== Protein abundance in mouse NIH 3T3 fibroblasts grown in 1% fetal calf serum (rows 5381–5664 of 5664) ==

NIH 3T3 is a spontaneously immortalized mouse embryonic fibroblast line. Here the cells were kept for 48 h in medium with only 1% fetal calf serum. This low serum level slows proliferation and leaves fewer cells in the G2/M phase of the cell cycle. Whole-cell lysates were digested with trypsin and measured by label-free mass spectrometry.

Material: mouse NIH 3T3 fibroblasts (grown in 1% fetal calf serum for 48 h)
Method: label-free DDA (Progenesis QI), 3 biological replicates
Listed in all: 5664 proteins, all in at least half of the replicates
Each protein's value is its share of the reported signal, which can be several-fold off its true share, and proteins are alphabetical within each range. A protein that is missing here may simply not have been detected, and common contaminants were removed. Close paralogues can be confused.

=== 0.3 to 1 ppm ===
{"gene_name": "Abhd1", "protein": "Protein ABHD1"}
{"gene_name": "Abhd10", "protein": "Palmitoyl-protein thioesterase ABHD10, mitochondrial"}
{"gene_name": "Adam17", "protein": "Disintegrin and metalloproteinase domain-containing protein 17"}
{"gene_name": "Adat3", "protein": "Probable inactive tRNA-specific adenosine deaminase-like protein 3"}
{"gene_name": "Alg2", "protein": "Alpha-1,3/1,6-mannosyltransferase ALG2"}
{"gene_name": "Ankmy2", "protein": "Ankyrin repeat and MYND domain-containing protein 2"}
{"gene_name": "Ankrd13a", "protein": "Ankyrin repeat domain-containing protein 13A"}
{"gene_name": "Ap1g1", "protein": "AP-1 complex subunit gamma-1"}
{"gene_name": "Arb2a", "protein": "Cotranscriptional regulator ARB2A"}
{"gene_name": "Armt1", "protein": "Damage-control phosphatase ARMT1"}
{"gene_name": "Arrb2", "protein": "Beta-arrestin-2"}
{"gene_name": "Aste1", "protein": "Single-strand DNA endonuclease ASTE1"}
{"gene_name": "Atraid", "protein": "All-trans retinoic acid-induced differentiation factor"}
{"gene_name": "Bccip", "protein": "BRCA2 and CDKN1A-interacting protein"}
{"gene_name": "Bcor", "protein": "BCL-6 corepressor"}
{"gene_name": "Bloc1s4", "protein": "Biogenesis of lysosome-related organelles complex 1 subunit 4"}
{"gene_name": "Carnmt1", "protein": "Carnosine N-methyltransferase"}
{"gene_name": "Cbr4", "protein": "3-oxoacyl-[acyl-carrier-protein] reductase"}
{"gene_name": "Cdkn2aipnl", "protein": "CDKN2AIP N-terminal-like protein"}
{"gene_name": "Chmp7", "protein": "Charged multivesicular body protein 7"}
{"gene_name": "Cog5", "protein": "Conserved oligomeric Golgi complex subunit 5"}
{"gene_name": "Commd9", "protein": "COMM domain-containing protein 9"}
{"gene_name": "Cox7c", "protein": "Cytochrome c oxidase subunit 7C, mitochondrial"}
{"gene_name": "Cplx2", "protein": "Complexin-2"}
{"gene_name": "Cpne9", "protein": "Copine-9"}
{"gene_name": "Crls1", "protein": "Cardiolipin synthase (CMP-forming)"}
{"gene_name": "Cspg5", "protein": "Chondroitin sulfate proteoglycan 5"}
{"gene_name": "Cyb561", "protein": "Transmembrane ascorbate-dependent reductase CYB561"}
{"gene_name": "Cyp20a1", "protein": "Cytochrome P450 20A1"}
{"gene_name": "Dcaf5", "protein": "DDB1- and CUL4-associated factor 5"}
{"gene_name": "Dglucy", "protein": "D-glutamate cyclase, mitochondrial"}
{"gene_name": "Dnaaf2", "protein": "Protein kintoun"}
{"gene_name": "Dnajc24", "protein": "DnaJ homolog subfamily C member 24"}
{"gene_name": "Dtx3l", "protein": "E3 ubiquitin-protein ligase DTX3L"}
{"gene_name": "Dyrk1b", "protein": "Dual specificity tyrosine-phosphorylation-regulated kinase 1B"}
{"gene_name": "Ebf1", "protein": "Transcription factor COE1"}
{"gene_name": "Eif2d", "protein": "Eukaryotic translation initiation factor 2D"}
{"gene_name": "Erbb2", "protein": "Receptor tyrosine-protein kinase erbB-2"}
{"gene_name": "Errfi1", "protein": "ERBB receptor feedback inhibitor 1"}
{"gene_name": "Fadd", "protein": "FAS-associated death domain protein"}
{"gene_name": "Fez2", "protein": "Fasciculation and elongation protein zeta-2"}
{"gene_name": "Foxp4", "protein": "Forkhead box protein P4"}
{"gene_name": "Fzd2", "protein": "Frizzled-2"}
{"gene_name": "Gabarapl1", "protein": "Gamma-aminobutyric acid receptor-associated protein-like 1"}
{"gene_name": "Gabpb1", "protein": "GA-binding protein subunit beta-1"}
{"gene_name": "Galnt13", "protein": "Polypeptide N-acetylgalactosaminyltransferase 13"}
{"gene_name": "Gemin7", "protein": "Gem-associated protein 7"}
{"gene_name": "Gemin8", "protein": "Gem-associated protein 8"}
{"gene_name": "Gfm2", "protein": "Ribosome-releasing factor 2, mitochondrial"}
{"gene_name": "Gins2", "protein": "DNA replication complex GINS protein PSF2"}
{"gene_name": "Gp5", "protein": "Platelet glycoprotein V"}
{"gene_name": "Gpn1", "protein": "GPN-loop GTPase 1"}
{"gene_name": "Gps2", "protein": "G protein pathway suppressor 2"}
{"gene_name": "Gramd4", "protein": "GRAM domain-containing protein 4"}
{"gene_name": "Grpel2", "protein": "GrpE protein homolog 2, mitochondrial"}
{"gene_name": "Gtpbp3", "protein": "5-taurinomethyluridine-[tRNA] synthase subunit GTPB3, mitochondrial"}
{"gene_name": "Guf1", "protein": "Translation factor Guf1, mitochondrial"}
{"gene_name": "Habp4", "protein": "Intracellular hyaluronan-binding protein 4"}
{"gene_name": "Haus8", "protein": "HAUS augmin-like complex subunit 8"}
{"gene_name": "Hdhd2", "protein": "Haloacid dehalogenase-like hydrolase domain-containing protein 2"}
{"gene_name": "Hectd2", "protein": "Probable E3 ubiquitin-protein ligase HECTD2"}
{"gene_name": "Hoxa5", "protein": "Homeobox protein Hox-A5"}
{"gene_name": "Hspa13", "protein": "Heat shock 70 kDa protein 13"}
{"gene_name": "Ints9", "protein": "Integrator complex subunit 9"}
{"gene_name": "Iscu", "protein": "Iron-sulfur cluster assembly enzyme ISCU"}
{"gene_name": "Islr", "protein": "Immunoglobulin superfamily containing leucine-rich repeat protein"}
{"gene_name": "Ivns1abp", "protein": "Influenza virus NS1A-binding protein homolog"}
{"gene_name": "Kcnma1", "protein": "Calcium-activated potassium channel subunit alpha-1"}
{"gene_name": "Klf4", "protein": "Krueppel-like factor 4"}
{"gene_name": "Lin37", "protein": "Protein lin-37 homolog"}
{"gene_name": "Lsm1", "protein": "U6 snRNA-associated Sm-like protein LSm1"}
{"gene_name": "Man1b1", "protein": "Endoplasmic reticulum mannosyl-oligosaccharide 1,2-alpha-mannosidase"}
{"gene_name": "Mapk8", "protein": "Mitogen-activated protein kinase 8"}
{"gene_name": "Mboat7", "protein": "Membrane-bound acylglycerophosphatidylinositol O-acyltransferase MBOAT7"}
{"gene_name": "Mcee", "protein": "Methylmalonyl-CoA epimerase, mitochondrial"}
{"gene_name": "Mcm3ap", "protein": "Germinal-center associated nuclear protein"}
{"gene_name": "Med11", "protein": "Mediator of RNA polymerase II transcription subunit 11"}
{"gene_name": "Mfn1", "protein": "Mitofusin-1"}
{"gene_name": "Mgmt", "protein": "Methylated-DNA--protein-cysteine methyltransferase"}
{"gene_name": "Mlst8", "protein": "Target of rapamycin complex subunit LST8"}
{"gene_name": "Mms19", "protein": "MMS19 nucleotide excision repair protein homolog"}
{"gene_name": "Mrpl51", "protein": "Large ribosomal subunit protein mL51"}
{"gene_name": "Mt2", "protein": "Metallothionein-2"}
{"gene_name": "Mtfr1", "protein": "Mitochondrial fission regulator 1"}
{"gene_name": "Naa38", "protein": "N-alpha-acetyltransferase 38, NatC auxiliary subunit"}
{"gene_name": "Naa40", "protein": "N-alpha-acetyltransferase 40"}
{"gene_name": "Nagpa", "protein": "N-acetylglucosamine-1-phosphodiester alpha-N-acetylglucosaminidase"}
{"gene_name": "Ndufb5", "protein": "NADH dehydrogenase [ubiquinone] 1 beta subcomplex subunit 5, mitochondrial"}
{"gene_name": "Nkiras2", "protein": "NF-kappa-B inhibitor-interacting Ras-like protein 2"}
{"gene_name": "Nlgn4l", "protein": "Neuroligin 4-like"}
{"gene_name": "Nova1", "protein": "RNA-binding protein Nova-1"}
{"gene_name": "Nrbf2", "protein": "Nuclear receptor-binding factor 2"}
{"gene_name": "Oaf", "protein": "Out at first protein homolog"}
{"gene_name": "Osbpl2", "protein": "Oxysterol-binding protein-related protein 2"}
{"gene_name": "Osr1", "protein": "Protein odd-skipped-related 1"}
{"gene_name": "Pank4", "protein": "4'-phosphopantetheine phosphatase"}
{"gene_name": "Pbx1", "protein": "Pre-B-cell leukemia transcription factor 1"}
{"gene_name": "Pcgf2", "protein": "Polycomb group RING finger protein 2"}
{"gene_name": "Pex6", "protein": "Peroxisomal ATPase PEX6"}
{"gene_name": "Pip4k2a", "protein": "Phosphatidylinositol 5-phosphate 4-kinase type-2 alpha"}
{"gene_name": "Pip4k2c", "protein": "Phosphatidylinositol 5-phosphate 4-kinase type-2 gamma"}
{"gene_name": "Pkig", "protein": "cAMP-dependent protein kinase inhibitor gamma"}
{"gene_name": "Polr2h", "protein": "DNA-directed RNA polymerases I, II, and III subunit RPABC3"}
{"gene_name": "Polr3f", "protein": "DNA-directed RNA polymerase III subunit RPC6"}
{"gene_name": "Polr3h", "protein": "DNA-directed RNA polymerase III subunit RPC8"}
{"gene_name": "Pop7", "protein": "Ribonuclease P protein subunit p20"}
{"gene_name": "Prorp", "protein": "Mitochondrial ribonuclease P catalytic subunit"}
{"gene_name": "Qrsl1", "protein": "Glutamyl-tRNA(Gln) amidotransferase subunit A, mitochondrial"}
{"gene_name": "Rad54l2", "protein": "Helicase ARIP4"}
{"gene_name": "Rassf1", "protein": "Ras association domain-containing protein 1"}
{"gene_name": "Rassf4", "protein": "Ras association domain-containing protein 4"}
{"gene_name": "Rbis", "protein": "Ribosomal biogenesis factor"}
{"gene_name": "Rcor3", "protein": "REST corepressor 3"}
{"gene_name": "Resf1", "protein": "Retroelement silencing factor 1"}
{"gene_name": "Rgl2", "protein": "Ral guanine nucleotide dissociation stimulator-like 2"}
{"gene_name": "Rigi", "protein": "Antiviral innate immune response receptor RIG-I"}
{"gene_name": "Rnf25", "protein": "E3 ubiquitin-protein ligase RNF25"}
{"gene_name": "RO60", "protein": "RNA-binding protein Ro60"}
{"gene_name": "Rpusd4", "protein": "Pseudouridylate synthase RPUSD4, mitochondrial"}
{"gene_name": "Rreb1", "protein": "Ras-responsive element-binding protein 1"}
{"gene_name": "Scfd2", "protein": "Sec1 family domain-containing protein 2"}
{"gene_name": "Sgf29", "protein": "SAGA-associated factor 29"}
{"gene_name": "Sirt1", "protein": "NAD-dependent protein deacetylase sirtuin-1"}
{"gene_name": "Slc23a2", "protein": "Solute carrier family 23 member 2"}
{"gene_name": "Slc25a30", "protein": "Kidney mitochondrial carrier protein 1"}
{"gene_name": "Slc30a1", "protein": "Proton-coupled zinc antiporter SLC30A1"}
{"gene_name": "Slc30a9", "protein": "Proton-coupled zinc antiporter SLC30A9, mitochondrial"}
{"gene_name": "Slc6a6", "protein": "Sodium- and chloride-dependent taurine transporter"}
{"gene_name": "Smcr8", "protein": "Guanine nucleotide exchange protein SMCR8"}
{"gene_name": "Smg7", "protein": "Nonsense-mediated mRNA decay factor SMG7"}
{"gene_name": "Soat1", "protein": "Sterol O-acyltransferase 1"}
{"gene_name": "Spc24", "protein": "Kinetochore protein Spc24"}
{"gene_name": "Spout1", "protein": "28S rRNA (uridine-N(3))-methyltransferase"}
{"gene_name": "Spry2", "protein": "Protein sprouty homolog 2"}
{"gene_name": "Spryd7", "protein": "SPRY domain-containing protein 7"}
{"gene_name": "Sufu", "protein": "Suppressor of fused homolog"}
{"gene_name": "Synj1", "protein": "Synaptojanin-1"}
{"gene_name": "Tapbpl", "protein": "Tapasin-related protein"}
{"gene_name": "Tasor", "protein": "Protein TASOR"}
{"gene_name": "Tdp2", "protein": "Tyrosyl-DNA phosphodiesterase 2"}
{"gene_name": "Tefm", "protein": "Transcription elongation factor, mitochondrial"}
{"gene_name": "Tex30", "protein": "Testis-expressed protein 30"}
{"gene_name": "Tgoln1", "protein": "Trans-Golgi network integral membrane protein 1"}
{"gene_name": "Tgs1", "protein": "Trimethylguanosine synthase"}
{"gene_name": "Thoc3", "protein": "THO complex subunit 3"}
{"gene_name": "Timm17a", "protein": "Mitochondrial import inner membrane translocase subunit Tim17-A"}
{"gene_name": "Tle4", "protein": "Transducin-like enhancer protein 4"}
{"gene_name": "Tmed8", "protein": "Protein TMED8"}
{"gene_name": "Tmem109", "protein": "Voltage-gated monoatomic cation channel TMEM109"}
{"gene_name": "Tmem11", "protein": "Transmembrane protein 11, mitochondrial"}
{"gene_name": "Tmem120a", "protein": "Transmembrane protein 120A"}
{"gene_name": "Tmlhe", "protein": "Trimethyllysine dioxygenase, mitochondrial"}
{"gene_name": "Tnfaip8", "protein": "Tumor necrosis factor alpha-induced protein 8"}
{"gene_name": "Tnfrsf12a", "protein": "Tumor necrosis factor receptor superfamily member 12A"}
{"gene_name": "Tnrc6a", "protein": "Trinucleotide repeat-containing gene 6A protein"}
{"gene_name": "Tnrc6c", "protein": "Trinucleotide repeat-containing gene 6C protein"}
{"gene_name": "Tor1b", "protein": "Torsin-1B"}
{"gene_name": "Tor2a", "protein": "Torsin-2A"}
{"gene_name": "Tpst1", "protein": "Protein-tyrosine sulfotransferase 1"}
{"gene_name": "Trappc1", "protein": "Trafficking protein particle complex subunit 1"}
{"gene_name": "Tsen54", "protein": "tRNA-splicing endonuclease subunit Sen54"}
{"gene_name": "Tspan6", "protein": "Tetraspanin-6"}
{"gene_name": "Ttk", "protein": "Dual specificity protein kinase TTK"}
{"gene_name": "Ube2s", "protein": "Ubiquitin-conjugating enzyme E2 S"}
{"gene_name": "Urb1", "protein": "Nucleolar pre-ribosomal-associated protein 1"}
{"gene_name": "Usp28", "protein": "Ubiquitin carboxyl-terminal hydrolase 28"}
{"gene_name": "Vgll4", "protein": "Transcription cofactor vestigial-like protein 4"}
{"gene_name": "Vps25", "protein": "Vacuolar protein-sorting-associated protein 25"}
{"gene_name": "Wasf1", "protein": "Actin-binding protein WASF1"}
{"gene_name": "Wipf2", "protein": "WAS/WASL-interacting protein family member 2"}
{"gene_name": "Wwtr1", "protein": "WW domain-containing transcription regulator protein 1"}
{"gene_name": "Yaf2", "protein": "YY1-associated factor 2"}
{"gene_name": "Zfx", "protein": "Zinc finger X-chromosomal protein"}
{"gene_name": "Zfyve21", "protein": "Zinc finger FYVE domain-containing protein 21"}
{"gene_name": "Zfyve27", "protein": "Protrudin"}
{"gene_name": "Znf143", "protein": "Zinc finger protein 143"}
{"gene_name": "Znf394", "protein": "Zinc finger protein 394"}
{"gene_name": "Znf511", "protein": "Zinc finger protein 511"}
{"gene_name": "Znhit2", "protein": "Zinc finger HIT domain-containing protein 2"}

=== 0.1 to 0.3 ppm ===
{"symbol": "Aagab", "description": "Alpha- and gamma-adaptin-binding protein p34"}
{"symbol": "Acp3", "description": "Prostatic acid phosphatase"}
{"symbol": "Aldh5a1", "description": "Succinate-semialdehyde dehydrogenase, mitochondrial"}
{"symbol": "Alg9", "description": "Alpha-1,2-mannosyltransferase ALG9"}
{"symbol": "Anapc16", "description": "Anaphase-promoting complex subunit 16"}
{"symbol": "Arl2bp", "description": "ADP-ribosylation factor-like protein 2-binding protein"}
{"symbol": "Arrb1", "description": "Beta-arrestin-1"}
{"symbol": "Bnip2", "description": "BCL2/adenovirus E1B 19 kDa protein-interacting protein 2"}
{"symbol": "Cacul1", "description": "CDK2-associated and cullin domain-containing protein 1"}
{"symbol": "Cenpt", "description": "Centromere protein T"}
{"symbol": "Ckmt1", "description": "Creatine kinase U-type, mitochondrial"}
{"symbol": "Csgalnact1", "description": "Chondroitin sulfate N-acetylgalactosaminyltransferase 1"}
{"symbol": "Cx3cl1", "description": "Fractalkine"}
{"symbol": "Dctn3", "description": "Dynactin subunit 3"}
{"symbol": "Dcun1d4", "description": "DCN1-like protein 4"}
{"symbol": "Dhrs9", "description": "Dehydrogenase/reductase SDR family member 9"}
{"symbol": "Dhrsx", "description": "Polyprenol dehydrogenase"}
{"symbol": "Dpcd", "description": "Protein DPCD"}
{"symbol": "Efcab14", "description": "EF-hand calcium-binding domain-containing protein 14"}
{"symbol": "Eif2ak3", "description": "Eukaryotic translation initiation factor 2-alpha kinase 3"}
{"symbol": "Exoc3l1", "description": "Exocyst complex component 3-like protein"}
{"symbol": "Fam117b", "description": "Protein FAM117B"}
{"symbol": "Fam83g", "description": "Protein FAM83G"}
{"symbol": "Folh1", "description": "Glutamate carboxypeptidase 2"}
{"symbol": "Gale", "description": "UDP-glucose 4-epimerase"}
{"symbol": "Gne", "description": "Bifunctional UDP-N-acetylglucosamine 2-epimerase/N-acetylmannosamine kinase"}
{"symbol": "Gpd1l", "description": "Glycerol-3-phosphate dehydrogenase 1-like protein"}
{"symbol": "Gtpbp6", "description": "Putative GTP-binding protein 6"}
{"symbol": "Ifrd1", "description": "Interferon-related developmental regulator 1"}
{"symbol": "Jak3", "description": "Tyrosine-protein kinase JAK3"}
{"symbol": "Kdm1b", "description": "Lysine-specific histone demethylase 1B"}
{"symbol": "Lrrc20", "description": "Leucine-rich repeat-containing protein 20"}
{"symbol": "Maea", "description": "E3 ubiquitin-protein transferase MAEA"}
{"symbol": "Map3k4", "description": "Mitogen-activated protein kinase kinase kinase 4"}
{"symbol": "Mccc2", "description": "Methylcrotonoyl-CoA carboxylase beta chain, mitochondrial"}
{"symbol": "Mcts1", "description": "Malignant T-cell-amplified sequence 1"}
{"symbol": "Mib1", "description": "E3 ubiquitin-protein ligase MIB1"}
{"symbol": "Midn", "description": "Midnolin"}
{"symbol": "Mipep", "description": "Mitochondrial intermediate peptidase"}
{"symbol": "Mphosph6", "description": "M-phase phosphoprotein 6"}
{"symbol": "Msantd2", "description": "Myb/SANT-like DNA-binding domain-containing protein 2"}
{"symbol": "Ndufaf8", "description": "NADH dehydrogenase [ubiquinone] 1 alpha subcomplex assembly factor 8"}
{"symbol": "Paat", "description": "ATPase PAAT"}
{"symbol": "Pan3", "description": "PAN2-PAN3 deadenylation complex subunit Pan3"}
{"symbol": "Pard6b", "description": "Partitioning defective 6 homolog beta"}
{"symbol": "Pcbd2", "description": "Pterin-4-alpha-carbinolamine dehydratase 2"}
{"symbol": "Pdss2", "description": "All trans-polyprenyl-diphosphate synthase PDSS2"}
{"symbol": "Pgap2", "description": "Acyltransferase PGAP2"}
{"symbol": "Pik3r3", "description": "Phosphatidylinositol 3-kinase regulatory subunit gamma"}
{"symbol": "Pisd", "description": "Phosphatidylserine decarboxylase proenzyme, mitochondrial"}
{"symbol": "Plpp3", "description": "Phospholipid phosphatase 3"}
{"symbol": "Ppdpf", "description": "Pancreatic progenitor cell differentiation and proliferation factor"}
{"symbol": "Psmc3ip", "description": "Homologous-pairing protein 2 homolog"}
{"symbol": "Ptcd2", "description": "Pentatricopeptide repeat-containing protein 2, mitochondrial"}
{"symbol": "Ptrhd1", "description": "Putative peptidyl-tRNA hydrolase PTRHD1"}
{"symbol": "Pwwp3a", "description": "PWWP domain-containing DNA repair factor 3A"}
{"symbol": "Q9D9H8", "description": "Mitochondrial protein C2orf69 homolog"}
{"symbol": "Rnaseh1", "description": "Ribonuclease H1"}
{"symbol": "Rnf146", "description": "E3 ubiquitin-protein ligase RNF146"}
{"symbol": "Rnf149", "description": "E3 ubiquitin-protein ligase RNF149"}
{"symbol": "Rngtt", "description": "mRNA-capping enzyme"}
{"symbol": "Rpp30", "description": "Ribonuclease P protein subunit p30"}
{"symbol": "Sdhaf3", "description": "Succinate dehydrogenase assembly factor 3, mitochondrial"}
{"symbol": "Serpine1", "description": "Plasminogen activator inhibitor 1"}
{"symbol": "Sorcs2", "description": "VPS10 domain-containing receptor SorCS2"}
{"symbol": "Sp100", "description": "Nuclear autoantigen Sp-100"}
{"symbol": "Ssh1", "description": "Protein phosphatase Slingshot homolog 1"}
{"symbol": "Tap1", "description": "Antigen peptide transporter 1"}
{"symbol": "Tbc1d20", "description": "TBC1 domain family member 20"}
{"symbol": "Tbx3", "description": "T-box transcription factor TBX3"}
{"symbol": "Tent2", "description": "Poly(A) RNA polymerase GLD2"}
{"symbol": "Tfb1m", "description": "Dimethyladenosine transferase 1, mitochondrial"}
{"symbol": "Tradd", "description": "Tumor necrosis factor receptor type 1-associated DEATH domain protein"}
{"symbol": "Traf2", "description": "TNF receptor-associated factor 2"}
{"symbol": "Trub1", "description": "Pseudouridylate synthase TRUB1"}
{"symbol": "Vkorc1l1", "description": "Vitamin K epoxide reductase complex subunit 1-like protein 1"}
{"symbol": "Wtip", "description": "Wilms tumor protein 1-interacting protein"}
{"symbol": "Zfp57", "description": "Zinc finger protein 57"}
{"symbol": "Zkscan3", "description": "Zinc finger protein with KRAB and SCAN domains 3"}
{"symbol": "Znhit3", "description": "Zinc finger HIT domain-containing protein 3"}

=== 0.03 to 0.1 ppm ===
{"gene": "Chtf8", "description": "Chromosome transmission fidelity protein 8 homolog"}
{"gene": "Dsn1", "description": "Kinetochore-associated protein DSN1 homolog"}
{"gene": "Eml2", "description": "Echinoderm microtubule-associated protein-like 2"}
{"gene": "Fbxl6", "description": "F-box/LRR-repeat protein 6"}
{"gene": "Hgf", "description": "Hepatocyte growth factor"}
{"gene": "Homer1", "description": "Homer protein homolog 1"}
{"gene": "Katna1", "description": "Katanin p60 ATPase-containing subunit A1"}
{"gene": "Lmbrd2", "description": "G-protein coupled receptor-associated protein LMBRD2"}
{"gene": "Mars2", "description": "Methionine--tRNA ligase, mitochondrial"}
{"gene": "Mblac1", "description": "Metallo-beta-lactamase domain-containing protein 1"}
{"gene": "Med22", "description": "Mediator of RNA polymerase II transcription subunit 22"}
{"gene": "Pdzd11", "description": "PDZ domain-containing protein 11"}
{"gene": "Psen1", "description": "Presenilin-1"}
{"gene": "Rell1", "description": "RELT-like protein 1"}
{"gene": "Sox4", "description": "Transcription factor SOX-4"}
{"gene": "Sox8", "description": "Transcription factor SOX-8"}
{"gene": "Ssna1", "description": "Microtubule nucleation factor SSNA1"}
{"gene": "Taf7", "description": "Transcription initiation factor TFIID subunit 7"}
{"gene": "Taf9b", "description": "Transcription initiation factor TFIID subunit 9B"}
{"gene": "Tmem222", "description": "Transmembrane protein 222"}
{"gene": "Tpst2", "description": "Protein-tyrosine sulfotransferase 2"}
{"gene": "Tsn", "description": "Translin"}
{"gene": "Ung", "description": "Uracil-DNA glycosylase"}
{"gene": "Znf507", "description": "Zinc finger protein 507"}

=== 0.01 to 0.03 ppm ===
{"gene_name": "Slc39a6", "protein": "Zinc transporter ZIP6"}